Putative pre-16S rRNA nuclease (SAUSA300_1573), Staphylococcus aureus

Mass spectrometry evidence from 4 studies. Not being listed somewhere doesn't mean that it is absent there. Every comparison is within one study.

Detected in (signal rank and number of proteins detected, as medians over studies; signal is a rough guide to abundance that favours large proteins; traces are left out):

  cultured cells [rank 980 of 1900 (3 studies, 780 to 1100)]

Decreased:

  cells of Staphylococcus aureus USA300 LAC grown in TSB | 16 h vs 3 h of growth | 1.8× (n=4)
  Staphylococcus aureus JE2 (MRSA) cultures grown on agar | growth in milk vs growth on BHI | 1.8× (n=5)
  Staphylococcus aureus JE2 (MRSA) cultures grown on agar | growth in milk vs growth on bovine serum | 1.7× (n=5)